# Cisplatin-resistant versus cisplatin-sensitive human MDA-MB-231 breast cancer cells: whole-cell proteome (1 to 177 of 532)

Cisplatin is a platinum chemotherapy drug that forms DNA cross-links and is used against triple-negative breast cancer, but tumours often become resistant. Whole-cell proteomes of a cisplatin-resistant form of the MDA-MB-231 triple-negative breast cancer line were compared with its cisplatin-sensitive counterpart using label-free data-independent acquisition on a trapped ion mobility time-of-flight instrument.

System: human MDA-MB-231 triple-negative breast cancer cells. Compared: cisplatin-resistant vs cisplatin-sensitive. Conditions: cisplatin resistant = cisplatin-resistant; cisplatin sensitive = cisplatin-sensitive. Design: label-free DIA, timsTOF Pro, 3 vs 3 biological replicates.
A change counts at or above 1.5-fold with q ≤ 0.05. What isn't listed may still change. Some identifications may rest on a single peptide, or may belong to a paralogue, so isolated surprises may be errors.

Of 4716 proteins compared, 349 were higher and 183 lower in “cisplatin resistant” than in “cisplatin sensitive”.

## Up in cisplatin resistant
- FABP4, Fatty acid-binding protein, adipocyte	6.1-fold, 3/3 agree
- WRN, Bifunctional 3'-5' exonuclease/ATP-dependent helicase WRN	5.8-fold, 3/3 agree
- FABP3, Fatty acid-binding protein, heart	5.3-fold, 3/3 agree
- COL6A1, Collagen alpha-1(VI) chain	5.3-fold, 3/3 agree
- GDA, Guanine deaminase	5.2-fold, 3/3 agree
- COL6A2, Collagen alpha-2(VI) chain	5-fold, 3/3 agree
- PSMB8, Proteasome subunit beta type-8	4.6-fold, 3/3 agree
- CTSB, Cathepsin B	4.4-fold, 3/3 agree
- TMEM164, Transmembrane protein 164	4.3-fold, 3/3 agree
- CCNB2, G2/mitotic-specific cyclin-B2	3.8-fold, 3/3 agree
- FAH, Fumarylacetoacetase	3.6-fold, 3/3 agree
- DYNLRB1, Dynein light chain roadblock-type 1	3.5-fold, 3/3 agree
- STON2, Stonin-2	3.5-fold, 3/3 agree
- SLC9A8, Sodium/hydrogen exchanger 8	3.4-fold, 3/3 agree
- GAA, Lysosomal alpha-glucosidase	3.3-fold, 3/3 agree
- LPL, Lipoprotein lipase	3.1-fold, 3/3 agree
- NOL3, Nucleolar protein 3	3.1-fold, 3/3 agree
- GATD1, Glutamine amidotransferase-like class 1 domain-containing protein 1	3-fold, 3/3 agree
- H1-1, Histone H1.1	3-fold, 3/3 agree
- GLG1, Golgi apparatus protein 1	2.9-fold, 3/3 agree
- MS4A14, Membrane-spanning 4-domains subfamily A member 14	2.9-fold, 3/3 agree
- NCOA4, Nuclear receptor coactivator 4	2.9-fold, 3/3 agree
- THEM6, Protein THEM6	2.8-fold, 3/3 agree
- COLEC12, Collectin-12	2.7-fold, 3/3 agree
- CANT1, Soluble calcium-activated nucleotidase 1	2.6-fold, 3/3 agree
- GOLT1B, Vesicle transport protein GOT1B	2.6-fold, 3/3 agree
- ITGA2, Integrin alpha-2	2.6-fold, 3/3 agree
- ITM2C, Integral membrane protein 2C	2.6-fold, 3/3 agree
- F9, Coagulation factor IX	2.5-fold, 3/3 agree
- GOLIM4, Golgi integral membrane protein 4	2.5-fold, 3/3 agree
- CHCHD7, Coiled-coil-helix-coiled-coil-helix domain-containing protein 7	2.5-fold, 3/3 agree
- APLP2, Amyloid beta precursor like protein 2	2.5-fold, 3/3 agree
- AURKB, Aurora kinase B	2.5-fold, 3/3 agree
- DPYD, Dihydropyrimidine dehydrogenase [NADP(+)]	2.5-fold, 3/3 agree
- HLA-C, HLA class I histocompatibility antigen, C alpha chain	2.5-fold, 3/3 agree
- PDGFRB, Platelet-derived growth factor receptor beta	2.4-fold, 3/3 agree
- OSBPL2, Oxysterol-binding protein-related protein 2	2.4-fold, 3/3 agree
- PITPNM2, Membrane-associated phosphatidylinositol transfer protein 2	2.4-fold, 3/3 agree
- SPARC, SPARC	2.4-fold, 3/3 agree
- CA13, Carbonic anhydrase 13	2.4-fold, 3/3 agree
- RXRB, Retinoic acid receptor RXR-beta	2.4-fold, 3/3 agree
- PEA15, Astrocytic phosphoprotein PEA-15	2.4-fold, 3/3 agree
- MAN1C1, Mannosyl-oligosaccharide 1,2-alpha-mannosidase IC	2.4-fold, 3/3 agree
- CDCA3, Cell division cycle-associated protein 3	2.4-fold, 3/3 agree
- MMGT1, ER membrane protein complex subunit 5	2.4-fold, 3/3 agree
- SERPINB7, Serpin B7	2.4-fold, 3/3 agree
- TFEB, Transcription factor EB	2.3-fold, 3/3 agree
- ANGPTL2, Angiopoietin-related protein 2	2.3-fold, 3/3 agree
- DOCK10, Dedicator of cytokinesis protein 10	2.3-fold, 3/3 agree
- TMEM59, Transmembrane protein 59	2.3-fold, 3/3 agree
- NUP210L, Nuclear pore membrane glycoprotein 210-like	2.3-fold, 3/3 agree
- PSMB9, Proteasome subunit beta type-9	2.3-fold, 3/3 agree
- MMP14, Matrix metalloproteinase-14	2.3-fold, 3/3 agree
- ARR3, Arrestin-C	2.3-fold, 3/3 agree
- FAT1, Protocadherin Fat 1	2.3-fold, 3/3 agree
- SMTN, Smoothelin	2.3-fold, 3/3 agree
- BRD9, Bromodomain-containing protein 9	2.2-fold, 3/3 agree
- TIMP2, Metalloproteinase inhibitor 2	2.2-fold, 3/3 agree
- FURIN, Furin	2.2-fold, 3/3 agree
- LCLAT1, Lysocardiolipin acyltransferase 1	2.2-fold, 3/3 agree
- HGFAC, Hepatocyte growth factor activator serine protease	2.2-fold, 3/3 agree
- SCAI, Protein SCAI	2.2-fold, 3/3 agree
- PRKAR2B, cAMP-dependent protein kinase type II-beta regulatory subunit	2.2-fold, 3/3 agree
- TP53, Cellular tumor antigen p53	2.2-fold, 3/3 agree
- PRODH, Proline dehydrogenase 1, mitochondrial	2.2-fold, 3/3 agree
- MZT1, Mitotic-spindle organizing protein 1	2.2-fold, 3/3 agree
- PPP4R4, Serine/threonine-protein phosphatase 4 regulatory subunit 4	2.2-fold, 3/3 agree
- NUSAP1, Nucleolar and spindle-associated protein 1	2.1-fold, 3/3 agree
- PTPRS, Receptor-type tyrosine-protein phosphatase S	2.1-fold, 3/3 agree
- DNAJC11, DnaJ homolog subfamily C member 11	2.1-fold, 3/3 agree
- KCT2, Keratinocyte-associated transmembrane protein 2	2.1-fold, 3/3 agree
- TACC1, Transforming acidic coiled-coil-containing protein 1	2.1-fold, 3/3 agree
- LPP, Lipoma-preferred partner	2.1-fold, 3/3 agree
- FAM120C, Constitutive coactivator of PPAR-gamma-like protein 2	2.1-fold, 3/3 agree
- DHODH, Dihydroorotate dehydrogenase (quinone), mitochondrial	2.1-fold, 3/3 agree
- BNIP3L, BCL2/adenovirus E1B 19 kDa protein-interacting protein 3-like	2.1-fold, 3/3 agree
- PDGFRA, Platelet-derived growth factor receptor alpha	2.1-fold, 3/3 agree

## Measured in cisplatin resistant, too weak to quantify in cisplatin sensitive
- SERPINA3, Alpha-1-antichymotrypsin	3/3 replicates
- COMT, Catechol O-methyltransferase	3/3 replicates
- UQCR11, Cytochrome b-c1 complex subunit 10	3/3 replicates
- APOE, Apolipoprotein E	3/3 replicates
- GTF2E1, General transcription factor IIE subunit 1	3/3 replicates
- CFI, Complement factor I	3/3 replicates
- MSMO1, Methylsterol monooxygenase 1	3/3 replicates
- ASF1B, Histone chaperone ASF1B	3/3 replicates
- KLHDC4, Kelch domain-containing protein 4	3/3 replicates
- R3HCC1, R3H and coiled-coil domain-containing protein 1	3/3 replicates
- SIPA1L2, Signal-induced proliferation-associated 1-like protein 2	3/3 replicates
- AP3M2, AP-3 complex subunit mu-2	3/3 replicates
- TPST1, Protein-tyrosine sulfotransferase 1	3/3 replicates
- PGS1, CDP-diacylglycerol--glycerol-3-phosphate 3-phosphatidyltransferase, mitochondrial	3/3 replicates
- ZNF747, Zinc finger protein 747	3/3 replicates
- PPP1R14B, Protein phosphatase 1 regulatory subunit 14B	3/3 replicates
- SCOC, Short coiled-coil protein	3/3 replicates
- S100B, Protein S100-B	3/3 replicates
- RNF13, E3 ubiquitin-protein ligase RNF13	3/3 replicates
- SLC25A6, ADP/ATP translocase 3	3/3 replicates
- EFNB2, Ephrin-B2	3/3 replicates
- CTU2, Cytoplasmic tRNA 2-thiolation protein 2	3/3 replicates
- PSMG4, Proteasome assembly chaperone 4	3/3 replicates
- SLC36A1, Proton-coupled amino acid transporter 1	3/3 replicates

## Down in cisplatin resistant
- SCCPDH, Saccharopine dehydrogenase-like oxidoreductase	5.8-fold, 3/3 agree
- MAN2C1, Alpha-mannosidase 2C1	4.2-fold, 3/3 agree
- FBLN2, Fibulin-2	4-fold, 3/3 agree
- HAX1, HCLS1-associated protein X-1	3.9-fold, 2/2 agree
- PLPP2, Phospholipid phosphatase 2	3.7-fold, 3/3 agree
- PCOLCE, Procollagen C-endopeptidase enhancer 1	3.4-fold, 3/3 agree
- TMED3, Transmembrane emp24 domain-containing protein 3	3.4-fold, 3/3 agree
- GLB1L, Beta-galactosidase-1-like protein	2.9-fold, 3/3 agree
- UBE3B, Ubiquitin-protein ligase E3B	2.9-fold, 2/2 agree
- EFEMP1, EGF-containing fibulin-like extracellular matrix protein 1	2.7-fold, 3/3 agree
- CTH, Cystathionine gamma-lyase	2.7-fold, 3/3 agree
- RHOC, Rho-related GTP-binding protein RhoC	2.7-fold, 3/3 agree
- CDKN2AIPNL, CDKN2AIP N-terminal-like protein	2.6-fold, 3/3 agree
- NAPSA, Napsin-A	2.6-fold, 3/3 agree
- DCN, Decorin	2.5-fold, 2/2 agree
- RETREG1, Reticulophagy regulator 1	2.5-fold, 3/3 agree
- ITPR3, Inositol 1,4,5-trisphosphate-gated calcium channel ITPR3	2.4-fold, 3/3 agree
- PLA2G4A, Cytosolic phospholipase A2	2.4-fold, 3/3 agree
- LDAH, Lipid droplet-associated hydrolase	2.4-fold, 3/3 agree
- MYDGF, Myeloid-derived growth factor	2.4-fold, 3/3 agree
- AFDN, Afadin	2.3-fold, 3/3 agree
- DRAP1, Dr1-associated corepressor	2.3-fold, 3/3 agree
- ACOT2/ACOT1, Acyl-coenzyme A thioesterase 2, mitochondrial	2.3-fold, 3/3 agree
- OSBPL8, Oxysterol-binding protein-related protein 8	2.2-fold, 3/3 agree
- STXBP5, Syntaxin-binding protein 5	2.2-fold, 3/3 agree
- AVIL, Advillin	2.2-fold, 3/3 agree
- COL3A1, Collagen alpha-1(III) chain	2.1-fold, 3/3 agree
- NSA2, Ribosome biogenesis protein NSA2 homolog	2.1-fold, 3/3 agree
- RDH13, Retinol dehydrogenase 13	2.1-fold, 3/3 agree
- PDE4D, 3',5'-cyclic-AMP phosphodiesterase 4D	2.1-fold, 3/3 agree
- SERPINF1, Pigment epithelium-derived factor	2.1-fold, 3/3 agree
- IGF2BP1, Insulin-like growth factor 2 mRNA-binding protein 1	2.1-fold, 3/3 agree
- DR1, Protein Dr1	2-fold, 3/3 agree
- DDT, D-dopachrome decarboxylase	2-fold, 3/3 agree
- HNRNPD, Heterogeneous nuclear ribonucleoprotein D0	2-fold, 3/3 agree
- ERLEC1, Endoplasmic reticulum lectin 1	2-fold, 3/3 agree
- TRIAP1, TP53-regulated inhibitor of apoptosis 1	2-fold, 3/3 agree
- YBX3, Y-box-binding protein 3	2-fold, 3/3 agree
- GUSB, Beta-glucuronidase	2-fold, 3/3 agree
- RBPJ, Recombining binding protein suppressor of hairless	2-fold, 3/3 agree
- L2HGDH, L-2-hydroxyglutarate dehydrogenase, mitochondrial	2-fold, 3/3 agree
- GPAT3, Glycerol-3-phosphate acyltransferase 3	2-fold, 3/3 agree
- FN1, Fibronectin	1.9-fold, 3/3 agree
- SART3, Spliceosome associated factor 3, U4/U6 recycling protein	1.9-fold, 3/3 agree
- AMD1, S-adenosylmethionine decarboxylase proenzyme	1.9-fold, 3/3 agree
- SIRT2, NAD-dependent protein deacetylase sirtuin-2	1.9-fold, 2/2 agree
- HEXB, Beta-hexosaminidase subunit beta	1.9-fold, 3/3 agree
- DUT, Deoxyuridine 5'-triphosphate nucleotidohydrolase, mitochondrial	1.9-fold, 3/3 agree
- LTV1, Protein LTV1 homolog	1.9-fold, 3/3 agree
- SUOX, Sulfite oxidase, mitochondrial	1.9-fold, 3/3 agree
- PSPH, Phosphoserine phosphatase	1.9-fold, 3/3 agree
- ATXN7L3B, Ataxin-7-like protein 3B	1.9-fold, 3/3 agree
- EIF5, Eukaryotic translation initiation factor 5	1.8-fold, 3/3 agree
- PKD2, Polycystin-2	1.8-fold, 3/3 agree
- MT2A/MT1E/MT1G/…, Metallothionein-2	1.8-fold, 3/3 agree
- SDHD, Succinate dehydrogenase [ubiquinone] cytochrome b small subunit, mitochondrial	1.8-fold, 3/3 agree
- VMP1, Vacuole membrane protein 1	1.8-fold, 3/3 agree
- PXN, Paxillin	1.8-fold, 3/3 agree
- WDR33, pre-mRNA 3' end processing protein WDR33	1.8-fold, 3/3 agree
- IFRD2, Interferon-related developmental regulator 2	1.8-fold, 3/3 agree
- VASP, Vasodilator-stimulated phosphoprotein	1.8-fold, 3/3 agree
- NECAP2, Adaptin ear-binding coat-associated protein 2	1.8-fold, 2/2 agree
- RCN2, Reticulocalbin-2	1.8-fold, 3/3 agree
- IMP3, U3 small nucleolar ribonucleoprotein protein IMP3	1.8-fold, 3/3 agree
- TNS2, Tensin-2	1.8-fold, 3/3 agree
- GRN, Progranulin	1.8-fold, 3/3 agree
- VMA21, Vacuolar ATPase assembly integral membrane protein VMA21	1.8-fold, 2/2 agree
- PAPOLG, Poly(A) polymerase gamma	1.8-fold, 3/3 agree
- SCRN1, Secernin-1	1.8-fold, 3/3 agree
- TFB1M, Dimethyladenosine transferase 1, mitochondrial	1.8-fold, 3/3 agree
- CORO1C, Coronin-1C	1.8-fold, 3/3 agree
- CCDC59, Thyroid transcription factor 1-associated protein 26	1.8-fold, 3/3 agree
- SBNO1, Protein strawberry notch homolog 1	1.8-fold, 3/3 agree
- HEXA, Beta-hexosaminidase subunit alpha	1.8-fold, 3/3 agree
- GCN1, Stalled ribosome sensor GCN1	1.8-fold, 3/3 agree
- NME2P1/NME2, Putative nucleoside diphosphate kinase	1.7-fold, 3/3 agree

Type VI collagen chains COL6A1 and COL6A2 rise together with lipid-handling proteins such as FABP4, FABP3 and lipoprotein lipase, while other matrix components including fibulin-2, decorin, EFEMP1, PCOLCE and COL3A1 fall, pointing to a remodelled rather than simply increased extracellular matrix. Because the resistant cells are a separately maintained population, some differences may reflect drift during their derivation rather than resistance itself. Several serum-type proteins seen only in the resistant cells, such as APOE, SERPINA3 and complement factor I, could partly come from serum in the culture medium.